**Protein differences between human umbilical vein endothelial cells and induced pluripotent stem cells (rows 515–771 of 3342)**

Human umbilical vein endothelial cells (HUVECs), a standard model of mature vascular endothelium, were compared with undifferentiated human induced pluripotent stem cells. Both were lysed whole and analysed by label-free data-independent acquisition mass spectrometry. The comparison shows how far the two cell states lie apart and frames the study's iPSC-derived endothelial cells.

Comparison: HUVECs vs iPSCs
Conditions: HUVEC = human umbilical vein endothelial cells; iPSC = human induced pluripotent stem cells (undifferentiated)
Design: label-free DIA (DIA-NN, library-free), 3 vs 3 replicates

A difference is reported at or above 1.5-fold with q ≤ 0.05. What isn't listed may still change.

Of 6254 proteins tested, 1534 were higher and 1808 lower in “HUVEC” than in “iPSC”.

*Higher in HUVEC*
Serine racemase (SRR)	12-fold, 3/3 agree
Peptidyl-prolyl cis-trans isomerase FKBP1A (FKBP1A)	12-fold, 3/3 agree
Probable ATP-dependent RNA helicase DDX60 (DDX60)	12-fold, 3/3 agree
RAC-alpha serine/threonine-protein kinase (AKT1)	12-fold, 3/3 agree
Phosphatidate phosphatase LPIN1 (LPIN1)	12-fold, 3/3 agree
Interferon-induced protein with tetratricopeptide repeats 5 (IFIT5)	12-fold, 3/3 agree
Rab11 family-interacting protein 5 (RAB11FIP5)	12-fold, 3/3 agree
Protein mono-ADP-ribosyltransferase PARP14 (PARP14)	12-fold, 3/3 agree
Endothelial protein C receptor (PROCR)	12-fold, 3/3 agree
Glycylpeptide N-tetradecanoyltransferase 2 (NMT2)	12-fold, 3/3 agree
CD9 antigen (CD9)	11-fold, 3/3 agree
EGF domain-specific O-linked N-acetylglucosamine transferase (EOGT)	11-fold, 3/3 agree
Protein NipSnap homolog 3A (NIPSNAP3A)	11-fold, 3/3 agree
Protein S100-A11 (S100A11)	11-fold, 3/3 agree
GTP-binding protein Rit1 (RIT1)	11-fold, 3/3 agree
Peptidyl-prolyl cis-trans isomerase FKBP9 (FKBP9)	11-fold, 3/3 agree
Serine protease 23 (PRSS23)	11-fold, 3/3 agree
CCN family member 2 (CCN2)	11-fold, 3/3 agree
Annexin A4 (ANXA4)	11-fold, 3/3 agree
Syntaxin-12 (STX12)	11-fold, 3/3 agree
Low-density lipoprotein receptor-related protein 10 (LRP10)	11-fold, 3/3 agree
Torsin-4A (TOR4A)	11-fold, 3/3 agree
Caspase recruitment domain-containing protein 8 (CARD8)	11-fold, 3/3 agree
Paxillin (PXN)	11-fold, 3/3 agree
PDZ and LIM domain protein 7 (PDLIM7)	11-fold, 3/3 agree
Osteoclast-stimulating factor 1 (OSTF1)	11-fold, 3/3 agree
Kidney mitochondrial carrier protein 1 (SLC25A30)	11-fold, 2/2 agree
Semaphorin-6B (SEMA6B)	11-fold, 3/3 agree
Huntingtin-interacting protein 1-related protein (HIP1R)	11-fold, 3/3 agree
Purine nucleoside phosphorylase (PNP)	11-fold, 3/3 agree
Neuronal cell adhesion molecule (NRCAM)	11-fold, 3/3 agree
Tyrosine-protein kinase Fyn (FYN)	11-fold, 3/3 agree
Intersectin-2 (ITSN2)	11-fold, 3/3 agree
Thioredoxin reductase 2, mitochondrial (TXNRD2)	10-fold, 3/3 agree
Inositol 1,4,5-trisphosphate-gated calcium channel ITPR3 (ITPR3)	10-fold, 3/3 agree
All-trans-retinol 13,14-reductase (RETSAT)	10-fold, 3/3 agree
Protein ITPRID2 (ITPRID2)	10-fold, 3/3 agree
Protein Niban 2 (NIBAN2)	10-fold, 3/3 agree
Apolipoprotein L2 (APOL2)	10-fold, 3/3 agree
Serine/threonine-protein phosphatase CPPED1 (CPPED1)	10-fold, 3/3 agree
Fibronectin (FN1)	10-fold, 3/3 agree
Microtubule-associated protein 4 (MAP4)	10-fold, 3/3 agree
Transcription factor p65 (RELA)	10-fold, 3/3 agree
Oxaloacetate tautomerase FAHD1, mitochondrial (FAHD1)	10-fold, 3/3 agree
Plectin (PLEC)	10-fold, 3/3 agree
E3 ubiquitin-protein ligase RNF166 (RNF166)	10-fold, 3/3 agree
Actin filament-associated protein 1 (AFAP1)	10-fold, 3/3 agree
Dipeptidyl peptidase 2 (DPP7)	10-fold, 3/3 agree
Talin-1 (TLN1)	10-fold, 3/3 agree
SH2 domain-containing protein 3C (SH2D3C)	10-fold, 3/3 agree
Ribosomal protein S6 kinase alpha-4 (RPS6KA4)	10-fold, 3/3 agree
Mannosyl-oligosaccharide 1,2-alpha-mannosidase IA (MAN1A1)	9.9-fold, 3/3 agree
Moesin (MSN)	9.9-fold, 3/3 agree
Endothelin-converting enzyme 1 (ECE1)	9.8-fold, 3/3 agree
Catechol O-methyltransferase (COMT)	9.8-fold, 3/3 agree
Unconventional myosin-Va (MYO5A)	9.7-fold, 3/3 agree
Tubulointerstitial nephritis antigen-like (TINAGL1)	9.7-fold, 3/3 agree
DnaJ homolog subfamily B member 4 (DNAJB4)	9.7-fold, 3/3 agree
Leucyl-cystinyl aminopeptidase (LNPEP)	9.6-fold, 3/3 agree
Voltage-gated monoatomic cation channel TMEM109 (TMEM109)	9.6-fold, 3/3 agree
RelA-associated inhibitor (PPP1R13L)	9.6-fold, 3/3 agree
Anthrax toxin receptor 2 (ANTXR2)	9.5-fold, 3/3 agree
Protein CDV3 homolog (CDV3)	9.5-fold, 3/3 agree
V-type proton ATPase 116 kDa subunit a 3 (TCIRG1)	9.5-fold, 3/3 agree
Adenylate kinase isoenzyme 1 (AK1)	9.4-fold, 3/3 agree
ER lumen protein-retaining receptor 3 (KDELR3)	9.4-fold, 3/3 agree
Na(+)/H(+) exchange regulatory cofactor NHE-RF2 (NHERF2)	9.2-fold, 3/3 agree
Rho-related BTB domain-containing protein 3 (RHOBTB3)	9.1-fold, 2/2 agree
LIM and senescent cell antigen-like-containing domain protein 1 (LIMS1)	9.1-fold, 3/3 agree
HLA class I histocompatibility antigen, alpha chain E (HLA-E)	9-fold, 3/3 agree
Contactin-associated protein-like 3 (CNTNAP3)	8.9-fold, 3/3 agree

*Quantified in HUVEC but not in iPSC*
FERM domain-containing protein 4B (FRMD4B)	3/3 replicates
Dual specificity protein phosphatase 22 (DUSP22)	3/3 replicates
Proline-serine-threonine phosphatase-interacting protein 2 (PSTPIP2)	3/3 replicates
Zinc finger protein DPF3 (DPF3)	3/3 replicates
Leucine-rich repeat-containing protein 58 (LRRC58)	3/3 replicates
Latent-transforming growth factor beta-binding protein 2 (LTBP2)	3/3 replicates
C-myc promoter-binding protein (DENND4A)	3/3 replicates
Protein FAM98C (FAM98C)	3/3 replicates
SH3 domain and tetratricopeptide repeat-containing protein 1 (SH3TC1)	3/3 replicates
Mitochondria-eating protein (SPATA18)	3/3 replicates
Serine/threonine-protein kinase 17A (STK17A)	3/3 replicates
CUE domain-containing protein 1 (CUEDC1)	3/3 replicates
Neurotensin receptor type 1 (NTSR1)	3/3 replicates
1-phosphatidylinositol 4,5-bisphosphate phosphodiesterase beta-1 (PLCB1)	3/3 replicates
Epoxide hydrolase 4 (EPHX4)	3/3 replicates
Very large A-kinase anchor protein (CRYBG3)	3/3 replicates
Probable fibrosin-1 (FBRS)	3/3 replicates
Caspase-1 (CASP1)	3/3 replicates
Macrosialin (CD68)	3/3 replicates
Serine-rich coiled-coil domain-containing protein 2 (CCSER2)	3/3 replicates
Fatty acid-binding protein, adipocyte (FABP4)	3/3 replicates
Protein furry homolog (FRY)	3/3 replicates
Protocadherin-12 (PCDH12)	3/3 replicates
Calcium-activated potassium channel subunit alpha-1 (KCNMA1)	3/3 replicates
ATP-binding cassette sub-family A member 6 (ABCA6)	3/3 replicates
Zinc finger E-box-binding homeobox 1 (ZEB1)	3/3 replicates
Solute carrier family 66 member 2 (SLC66A2)	3/3 replicates
Protein-lysine 6-oxidase (LOX)	3/3 replicates
Semaphorin-3F (SEMA3F)	3/3 replicates
Protocadherin gamma-B6 (PCDHGB6/PCDHGA10)	3/3 replicates
Three-prime repair exonuclease 1 (TREX1)	3/3 replicates
Long-chain-fatty-acid--CoA ligase 5 (ACSL5)	3/3 replicates
Adhesion G-protein coupled receptor G6 (ADGRG6)	3/3 replicates
Striatin-interacting protein 2 (STRIP2)	3/3 replicates
Ventricular zone-expressed PH domain-containing protein homolog 1 (VEPH1)	3/3 replicates
Proteolipid protein 2 (PLP2)	3/3 replicates
CMP-N-acetylneuraminate-poly-alpha-2,8-sialyltransferase (ST8SIA4)	3/3 replicates
Target of Nesh-SH3 (ABI3BP)	3/3 replicates
Frizzled-6 (FZD6)	3/3 replicates
Protein eva-1 homolog A (EVA1A)	3/3 replicates
Probable palmitoyltransferase ZDHHC24 (ZDHHC24)	3/3 replicates
Prolyl 4-hydroxylase subunit alpha-3 (P4HA3)	3/3 replicates
GTPase IMAP family member 5 (GIMAP5)	3/3 replicates
IQCJ-SCHIP1 readthrough transcript protein (IQCJ-SCHIP1/SCHIP1)	3/3 replicates

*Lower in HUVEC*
Lysine-specific demethylase 5B (KDM5B)	8.2-fold, 2/2 agree
Pogo transposable element with ZNF domain (POGZ)	8.1-fold, 3/3 agree
THO complex subunit 7 (THOC7)	8.1-fold, 3/3 agree
E3 ubiquitin-protein ligase RING2 (RNF2)	8-fold, 3/3 agree
Sentrin-specific protease 2 (SENP2)	8-fold, 2/2 agree
Zinc finger and BTB domain-containing protein 10 (ZBTB10)	8-fold, 2/2 agree
Chromatin assembly factor 1 subunit A (CHAF1A)	8-fold, 2/2 agree
Acyl-CoA 6-desaturase (FADS2)	8-fold, 3/3 agree
Solute carrier family 53 member 1 (XPR1)	8-fold, 2/2 agree
RNA-binding motif protein, X-linked 2 (RBMX2)	7.9-fold, 2/2 agree
Condensin complex subunit 2 (NCAPH)	7.9-fold, 3/3 agree
Inhibitor of growth protein 1 (ING1)	7.9-fold, 2/2 agree
Adenylate kinase 4, mitochondrial (AK4)	7.9-fold, 3/3 agree
CCAAT/enhancer-binding protein zeta (CEBPZ)	7.9-fold, 3/3 agree
UTP--glucose-1-phosphate uridylyltransferase (UGP2)	7.9-fold, 3/3 agree
Asparagine synthetase [glutamine-hydrolyzing] (ASNS)	7.9-fold, 3/3 agree
A-kinase anchor protein 17A (AKAP17A)	7.8-fold, 3/3 agree
Tropomyosin alpha-1 chain (TPM1)	7.8-fold, 3/3 agree
Transcription factor 20 (TCF20)	7.7-fold, 2/2 agree
Structural maintenance of chromosomes protein 2 (SMC2)	7.7-fold, 3/3 agree
Protein Jade-3 (JADE3)	7.7-fold, 2/2 agree
Sortilin (SORT1)	7.7-fold, 2/2 agree
DNA mismatch repair protein Msh6 (MSH6)	7.7-fold, 3/3 agree
Beta-arrestin-2 (ARRB2)	7.7-fold, 2/2 agree
Zinc finger protein 106 (ZNF106)	7.7-fold, 2/2 agree
Spermatid perinuclear RNA-binding protein (STRBP)	7.6-fold, 3/3 agree
E3 ubiquitin-protein ligase Hakai (CBLL1)	7.6-fold, 3/3 agree
Transcription elongation factor SPT4 (SUPT4H1)	7.6-fold, 3/3 agree
Histone H1.4 (H1-4/H1-3/H1-2)	7.6-fold, 3/3 agree
Keratin, type I cytoskeletal 18 (KRT18)	7.5-fold, 3/3 agree
RecQ-mediated genome instability protein 2 (RMI2)	7.5-fold, 2/2 agree
L-2-hydroxyglutarate dehydrogenase, mitochondrial (L2HGDH)	7.5-fold, 3/3 agree
Histone H1.5 (H1-5)	7.4-fold, 3/3 agree
Rac GTPase-activating protein 1 (RACGAP1)	7.4-fold, 2/2 agree
28S rRNA (uridine-N(3))-methyltransferase (SPOUT1)	7.4-fold, 3/3 agree
Exosome complex component RRP45 (EXOSC9)	7.3-fold, 3/3 agree
Histone H2A type 2-B (H2AC21)	7.3-fold, 3/3 agree
Methylmalonate-semialdehyde/malonate-semialdehyde dehydrogenase [acylating], mitochondrial (ALDH6A1)	7.3-fold, 3/3 agree
Condensin complex subunit 1 (NCAPD2)	7.2-fold, 3/3 agree
Inactive tyrosine-protein kinase 7 (PTK7)	7.2-fold, 3/3 agree
Small subunit processome component 20 homolog (UTP20)	7.2-fold, 3/3 agree
Stearoyl-CoA desaturase (SCD)	7.2-fold, 3/3 agree
DNA topoisomerase 3-alpha (TOP3A)	7.1-fold, 2/2 agree
Mitochondrial genome maintenance exonuclease 1 (MGME1)	7.1-fold, 3/3 agree
Cyclin-dependent kinase 1 (CDK1)	7.1-fold, 3/3 agree
Importin subunit alpha-1 (KPNA2)	7-fold, 3/3 agree
Retinoid-inducible serine carboxypeptidase (SCPEP1)	6.9-fold, 3/3 agree
Nuclear valosin-containing protein-like (NVL)	6.9-fold, 3/3 agree
Hexokinase-2 (HK2)	6.9-fold, 3/3 agree
Origin recognition complex subunit 1 (ORC1)	6.9-fold, 2/2 agree
Mitotic spindle assembly checkpoint protein MAD2A (MAD2L1)	6.9-fold, 3/3 agree
Msx2-interacting protein (SPEN)	6.9-fold, 3/3 agree
Protein archease (ZBTB8OS)	6.9-fold, 3/3 agree
Protein lin-7 homolog A (LIN7A/LIN7C)	6.9-fold, 3/3 agree
PIN2/TERF1-interacting telomerase inhibitor 1 (PINX1)	6.8-fold, 2/2 agree
E3 ubiquitin-protein ligase UHRF1 (UHRF1)	6.8-fold, 3/3 agree
Alpha-galactosidase A (GLA)	6.8-fold, 3/3 agree
Protein RCC2 (RCC2)	6.8-fold, 3/3 agree
DNA-directed RNA polymerases I, II, and III subunit RPABC5 (POLR2L)	6.8-fold, 3/3 agree
Rootletin (CROCC)	6.8-fold, 3/3 agree
Histone H1.10 (H1-10)	6.7-fold, 3/3 agree
DNA primase large subunit (PRIM2)	6.7-fold, 3/3 agree
Sideroflexin-2 (SFXN2)	6.7-fold, 2/2 agree
PHD finger protein 3 (PHF3)	6.7-fold, 3/3 agree
Integrator complex subunit 6-like (INTS6L/INTS6)	6.7-fold, 2/2 agree
Centromere protein V (CENPV)	6.6-fold, 3/3 agree
ADP-ribose glycohydrolase OARD1 (OARD1)	6.6-fold, 3/3 agree
Armadillo repeat-containing X-linked protein 1 (ARMCX1)	6.5-fold, 2/2 agree
Zinc finger CCCH domain-containing protein 18 (ZC3H18)	6.5-fold, 2/2 agree
Ribosomal RNA processing protein 1 homolog B (RRP1B)	6.5-fold, 3/3 agree
Zinc finger protein ubi-d4 (DPF2)	6.5-fold, 3/3 agree

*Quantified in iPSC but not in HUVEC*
AT-rich interactive domain-containing protein 3A (ARID3A)	3/3 replicates
Telomeric repeat-binding factor 1 (TERF1)	3/3 replicates
Kinesin-like protein KIF14 (KIF14)	3/3 replicates
Large neutral amino acids transporter small subunit 2 (SLC7A8)	3/3 replicates
Voltage-dependent calcium channel subunit alpha-2/delta-2 (CACNA2D2)	3/3 replicates
E3 ubiquitin-protein ligase Jade-2 (JADE2)	3/3 replicates
Vang-like protein 2 (VANGL2)	3/3 replicates
Sodium- and chloride-dependent taurine transporter (SLC6A6)	3/3 replicates
Mammalian ependymin-related protein 1 (EPDR1)	3/3 replicates
E3 ubiquitin-protein ligase RAD18 (RAD18)	3/3 replicates
Ladinin-1 (LAD1)	3/3 replicates
Kinesin-like protein KIF18B (KIF18B)	3/3 replicates
Rho guanine nucleotide exchange factor 16 (ARHGEF16)	3/3 replicates
LINE-1 retrotransposable element ORF1 protein (L1RE1)	3/3 replicates
Villin-1 (VIL1)	3/3 replicates
Pleckstrin homology domain-containing family G member 3 (PLEKHG3)	3/3 replicates
Myc-associated zinc finger protein (MAZ)	3/3 replicates
Cell division cycle protein 20 homolog (CDC20)	3/3 replicates
Guanidino acid hydrolase, mitochondrial (AGMAT)	3/3 replicates
Abl interactor 2 (ABI2)	3/3 replicates
Bromodomain and PHD finger-containing protein 3 (BRPF3)	3/3 replicates
Regulating synaptic membrane exocytosis protein 4 (RIMS4)	3/3 replicates
Extracellular matrix organizing protein FRAS1 (FRAS1)	3/3 replicates
2-hydroxyacylsphingosine 1-beta-galactosyltransferase (UGT8)	3/3 replicates
Bifunctional peptidase and (3S)-lysyl hydroxylase JMJD7 (JMJD7)	3/3 replicates
Receptor-type tyrosine-protein phosphatase S (PTPRS)	3/3 replicates
Zinc finger protein 483 (ZNF483)	3/3 replicates
Sodium/potassium-transporting ATPase subunit alpha-2 (ATP1A2)	3/3 replicates
Cytoskeleton-associated protein 2 (CKAP2)	3/3 replicates
Beta-1-syntrophin (SNTB1)	3/3 replicates
Bromodomain and WD repeat-containing protein 3 (BRWD3)	3/3 replicates
Transcription factor 7-like 1 (TCF7L1/TCF7L2)	3/3 replicates
Integrin alpha-7 (ITGA7)	3/3 replicates
Transcription factor 7-like 2 (TCF7L2)	3/3 replicates
Desmocollin-2 (DSC2)	3/3 replicates
Matrix metalloproteinase-15 (MMP15)	3/3 replicates
Ketimine reductase mu-crystallin (CRYM)	3/3 replicates
Metal-response element-binding transcription factor 2 (MTF2)	3/3 replicates
BAR/IMD domain-containing adapter protein 2-like 1 (BAIAP2L1)	3/3 replicates
Mitotic spindle assembly checkpoint protein MAD2B (MAD2L2)	3/3 replicates
Choline/ethanolamine transporter FLVCR1 (FLVCR1)	3/3 replicates
Calmegin (CLGN)	3/3 replicates
Collagen alpha-2(VI) chain (COL6A2)	3/3 replicates
E3 ubiquitin-protein ligase DZIP3 (DZIP3)	3/3 replicates
MBT domain-containing protein 1 (MBTD1)	3/3 replicates
Histone deacetylase complex subunit SAP130 (SAP130)	3/3 replicates
Lysophosphatidic acid receptor 2 (LPAR2)	3/3 replicates
Ceramide synthase 4 (CERS4)	3/3 replicates
Neural cell adhesion molecule L1 (L1CAM)	3/3 replicates
TNF receptor-associated factor 4 (TRAF4)	3/3 replicates
Long-chain fatty acid transport protein 2 (SLC27A2)	3/3 replicates
Bifunctional epoxide hydrolase 2 (EPHX2)	3/3 replicates
Homeobox protein NANOGP8 (NANOGP8/NANOGP1/NANOG)	3/3 replicates
Activin receptor type-2A (ACVR2A/ACVR2B)	3/3 replicates
PAS domain-containing serine/threonine-protein kinase (PASK)	3/3 replicates
Immunoglobulin superfamily member 8 (IGSF8)	3/3 replicates
SH2 domain-containing protein 5 (SH2D5)	3/3 replicates
Protein Mis18-beta (OIP5)	3/3 replicates
Histone-lysine N-methyltransferase SUV39H2 (SUV39H2)	3/3 replicates
Origin recognition complex subunit 6 (ORC6)	3/3 replicates
Kinetochore protein Spc25 (SPC25)	3/3 replicates
MAGUK p55 subfamily member 2 (MPP2)	3/3 replicates
Collagen alpha-1(XIV) chain (COL14A1)	3/3 replicates
Homer protein homolog 1 (HOMER1)	3/3 replicates
Bargin (BARGIN/SH3BP1)	3/3 replicates
Hypermethylated in cancer 2 protein (HIC2)	3/3 replicates
Serine/threonine-protein kinase WNK3 (WNK3)	3/3 replicates
Zinc finger protein 516 (ZNF516)	3/3 replicates
Coiled-coil domain-containing protein 117 (CCDC117)	3/3 replicates
Sickle tail protein homolog (KIAA1217)	3/3 replicates
Immunoglobulin superfamily member 1 (IGSF1)	3/3 replicates